Title: MPDU1 Mannose-P-dolichol utilization defect 1 protein in Bos taurus [Q148D6]

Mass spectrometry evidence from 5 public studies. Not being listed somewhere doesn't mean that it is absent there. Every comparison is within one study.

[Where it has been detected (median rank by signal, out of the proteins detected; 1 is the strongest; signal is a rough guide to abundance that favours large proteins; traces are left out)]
  myoblasts; rank 610 of 4800 (1 study)
  granulosa cells; rank 590 of 4100 (1 study)
  cumulus cells; rank 1100 of 2100 (1 study)
  kidney; rank 2500 of 5200 (1 study)
  rumen epithelium; rank 1900 of 3000 (1 study)